**Zea mays APx1-Cytosolic Ascorbate Peroxidase (LOC103639279) [B6TM55]**

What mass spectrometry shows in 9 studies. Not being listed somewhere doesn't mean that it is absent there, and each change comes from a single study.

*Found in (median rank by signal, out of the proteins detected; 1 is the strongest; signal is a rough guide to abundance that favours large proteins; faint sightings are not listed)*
root; #40 of 3700 (2 studies, 20 to 60)
root (Zea mays with Herbaspirillum seropedicae); #23 of 1000 (1 study)
callus; #64 of 1400 (1 study)
leaf (Zea mays with Bipolaris maydis); #72 of 680 (1 study)
embryo; #160 of 1700 (1 study)
leaf; #290 of 1500 (3 studies, 200 to 290)

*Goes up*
callus induced from immature embryo (one month) vs immature embryo, in callus induced in culture from immature zygotic embryos of maize Tuxpeño VS-535 vs immature zygotic embryos of maize Tuxpeño VS-535: 2.1× (n=3)
callus induced from mature embryo (one month) vs mature embryo, in callus induced in culture from mature zygotic embryos of maize Tuxpeño VS-535 vs mature zygotic embryos of maize Tuxpeño VS-535: 2.4× (n=3)
water stress vs well-watered, in leaves of drought-sensitive popcorn inbred line L61 (Zea mays var. everta): 1.5× (n=3)
water stress vs well-watered, in leaves of drought-tolerant popcorn inbred line L71 (Zea mays var. everta): 1.6× (n=3)
PEG osmotic stress vs control in tolerant line, in leaves of popcorn maize seedlings of the osmotic-tolerant inbred line 1824-2: 1.8× (n=3)

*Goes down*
mature embryo vs immature embryo, in mature zygotic embryos of maize Tuxpeño VS-535 vs immature zygotic embryos of maize Tuxpeño VS-535: 2.1× (n=3)

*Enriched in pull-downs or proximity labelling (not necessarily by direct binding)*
BAM1D-TurboID pull-down vs non-transgenic pull-down, in streptavidin pull-downs from shoot apices of maize plants treated with biotin vs streptavidin pull-downs from shoot apices of maize non-transgenic plants treated with biotin: 2.1× (n=3)